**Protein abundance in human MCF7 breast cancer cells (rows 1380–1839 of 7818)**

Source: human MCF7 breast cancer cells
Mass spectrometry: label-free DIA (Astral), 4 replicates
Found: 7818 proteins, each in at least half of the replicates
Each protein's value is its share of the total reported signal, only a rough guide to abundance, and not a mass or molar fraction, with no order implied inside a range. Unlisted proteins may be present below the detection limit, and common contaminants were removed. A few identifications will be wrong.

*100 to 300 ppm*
ACOX1; ADI1; AP3B1; ARHGEF16; ARPC1A; ATP1B1; ATP1B3; ATXN2L; BDH1; C11orf98; CD2BP2; CIAO1; CMPK1; COPS8; COX7A2; CUL1.
CWF19L1; DDX19A/DDX19B; DDX23; DNAJB2; DNAJC5; DRG1; DUSP3; EIF4G2; ENO3; FAM120A; FAM83H; FLOT1; GIPC1; GNAI2; HCFC1; HNRNPH2.
ITGB6; LAD1; LCMT1; LRBA; LSG1; LSS; M6PR; MACF1; MAL2; MMAB; MTCH1; NAA10; NAXE; NDUFA10; NDUFA6; NDUFB10.
NDUFB11; NDUFS2; NIPSNAP1; NIT2; NKRF; NOP2; NUP107; NUP93; OXA1L; PAIP1; PAPSS1; PDLIM5; PEX11B; PFKM; PGRMC2; PLOD3.
PMVK; PPL; PURA; PYCARD; PYCR1; PYCR2; RAB1B/RAB1C; RAB22A; RAB25; RBM17; RBM4; RNPEP; RPL26L1; SCAF11; SERPINB6; SF1.
SLC2A1; SMC4; SNX5; SPTBN1; SPTLC1; SRI; SRPRA; TATDN1; TCEA1; TCERG1; TM9SF2; TM9SF3; TMED1; TPBG; TRIP13; UFL1.
WBP2; ZC3H15.

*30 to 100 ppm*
AACS; AAMP; ABCF2; ABCF3; ACIN1; ACSL3; ADISSP; ADSS2; AFG3L2; AIF1L; ALDH3A2; ALDH4A1; ALDH5A1; ALDH9A1; ALDOC; AP3D1; ARGLU1; ARHGEF1; ARMC10; ASL; ASNS; ATAD3A; ATP6AP1; ATP6V0D1; ATP6V1C1; BAX; BCAT2; BOP1.
C19orf53; C8orf82; C9orf78; CAPS; CAV1; CCAR1; CCDC86; CCNK; CD276; CD59; CDC5L; CDK4; CEBPZ; CERS4; CHCHD2/CHCHD2P9; CHMP3; CHMP4A; CHORDC1; CISD1; CISD2; CKAP5; CLDN4; COPG2; COPS6; COX6B1; CSK; CSTF1; CTSA.
CUL2; CYB5R1; DARS2; DCAF7; DFFA; DHRS4L1/DHRS4; DHRS7; DHTKD1; DLG1; DNAAF5; DNAJC1; DNAJC19; DNAJC7; DNMT1; DOLPP1; DYNC1LI2; DYNLRB2/DYNLRB1; EHD1; EHD4; EIF1AX; EIF2AK2; EIF2B1; EIF2B2; EIF3A; EIF3M; ELAPOR1; EMC2; EMC7.
ENY2; EPS15L1; ESRP1; EXOSC10; FAF1; FAM83B; FBLL1; FBXO22; FDX1; FLII; FLOT2; FLYWCH2; FMR1; FTH1; FUBP3; FUCA2; FUNDC2; GABARAP; GALC; GBA1; GCA; GET4; GFM1; GGH; GHITM; GLA; GLG1; GMDS.
GMPPB; GNPDA1; GNS; GOLGA5; GRN; GSTZ1; GTF2F2; H1-3; H2BC1/H2BK1/H2BC26/…; HAGH; HAT1; HCCS; HDGFL2; HEATR1; HEATR6; HEBP2; HEXB; HEXIM1; HGS; HID1; HNRNPUL1; HSP90AB2P; HSP90AB4P; HSPA14; HSPBP1; HTATIP2; IDE; IDH3G.
IDI1; INPP4B; ITGB5; ITPA; JAGN1; KGD4; KPNA4; L2HGDH; LAMTOR4; LARP4; LARS1; LBR; LIG1; LSM14B; LYAR; MACROD1; MAD2L1; MAIP1; MAP7; MAPK1; METAP2; MIA2; MIA3; MPDU1; MPHOSPH10; MPST; MRPL11; MRPL12.
MRPL15; MRPL57; MRPL9; MRPS18A; MRPS18B; MRPS2; MRPS23; MRPS26; MRPS27; MRPS30; MRPS31; MRPS35; MRPS6; MRPS7; MSH2; MTHFD2; MTREX; MYH10; NAA15; NAT10; NAXD; NDUFA13; NDUFA2; NDUFA7; NDUFB3; NDUFB6; NDUFS3; NDUFS5.
NDUFV1; NDUFV2; NELFCD; NLN; NOC2L; NOPCHAP1; NPEPL1; NRDC; NT5DC1; NUCB1; NUDT1; NUP153; NUP155; NUP210; OGDH; OGFR; PABPC4; PACS1; PAIP2; PALS1; PARD3; PBDC1; PCYOX1L; PEX14; PFAS; PFDN4; PGLS; PGP.
PHGDH; PIP4K2C; PIR; PITRM1; PKP3; PLCB3; PLEKHF2; PLS1; PNO1; POLDIP2; POLE4; POLR2A; POLR2H; PPAN; PPAT; PPID; PPM1A; PPP1CC; PPP2R2A; PPP4C; PRAF2; PRKAG1; PRKAR2A; PRKCI; PRPF31; PRPS1; PRSS8; PRXL2A.
PSIP1; PSMD3; PWP1; PYCR3; PYGL; RAB32; RAB5A; RAE1; RAP1B/RAP1BL; RBBP4; RCN2; RELA; RFC3; RHEB; RHOC; ROCK1; RPE/RPEL1; RPP30; RPS26; RRM2; RRP1; RTF2; S100A14; SAMM50; SART1; SCARB2; SCCPDH; SCFD1.
SCRIB; SDF2L1; SEC23A; SEC23IP; SEPTIN11; SEPTIN8; SIN3A; SLC35B2; SLC39A6; SLC44A2; SLTM; SMARCB1; SMARCC1; SMARCC2; SMC2; SNAP29; SNRPE; SNX1; SPINT2; SPRYD4; SQLE; SQSTM1; SRP19; SRP68; SSH3; SSR1; STAT3; STT3B.
SULT2B1; SURF6; SYAP1; SYPL1; TBL2; TCEAL3; TFAM; THOC3; TIMM44; TJP1; TK1; TKFC; TMEM248; TMEM33; TMEM70; TMPO; TNPO2; TNPO3; TOM1L2; TOMM20; TOMM34; TOP2A; TOR1AIP2; TRA2A; TRIM33; TRMT10C; TUBB6; TWF2.
TXNDC12; TXNL1; U2SURP; UBA5; UBL4A; UBQLN1; UBR4; UBR5; UBXN1; UFC1; USP9X; VMA12; VPS16; VPS25; VPS26A; VPS4A; WDR12; WDR18; WDR43; WDR5; XPOT; YBX3; YIPF4; YTHDF2; ZC3H14; ZC3H18.